Macaca mulatta LETM1 (Mitochondrial proton/calcium exchanger protein) [A0A1D5QZE9]

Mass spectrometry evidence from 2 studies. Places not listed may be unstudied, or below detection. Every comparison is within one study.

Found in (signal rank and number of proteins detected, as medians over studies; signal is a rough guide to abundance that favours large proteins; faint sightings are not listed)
* adrenal gland	no. 550 of 7100 (1 study)
* kidney	no. 720 of 5900 (1 study)
* superior temporal gyrus	no. 880 of 6000 (1 study)
* supramarginal gyrus	no. 1000 of 6200 (1 study)
* hypothalamus	no. 1100 of 6100 (1 study)
* dorsolateral prefrontal cortex	no. 480 of 1100 (1 study)
* duodenum	no. 1300 of 5900 (1 study)
* primary visual cortex	no. 570 of 1200 (1 study)
* hippocampus	no. 1300 of 5800 (1 study)
* entorhinal cortex	no. 600 of 1300 (1 study)
* stomach	no. 1500 of 6600 (1 study)
* heart	no. 1100 of 3300 (1 study)
* thymus	no. 1600 of 6800 (1 study)
* spleen	no. 1500 of 6400 (1 study)
* frontal pole	no. 1500 of 6000 (1 study)
* skeletal muscle	no. 900 of 2000 (1 study)
* pituitary gland	no. 1900 of 7200 (1 study)
* liver	no. 1700 of 4900 (1 study)
* cecum	no. 2000 of 6500 (1 study)
* pancreas	no. 2000 of 5300 (1 study)
* skin of back	no. 2100 of 5300 (1 study)
* ovary	no. 2000 of 4400 (1 study)
* thyroid gland	no. 2100 of 5000 (1 study)
* lung	no. 2400 of 6200 (1 study)
* facial skin	no. 1800 of 3400 (1 study)
* fallopian tube	no. 2500 of 6400 (1 study)
* ileocecum	no. 2500 of 5300 (1 study)
* uterus	no. 2700 of 4800 (1 study)
* aortic arch	no. 2700 of 4800 (1 study)
* carotid artery	no. 2900 of 4500 (1 study)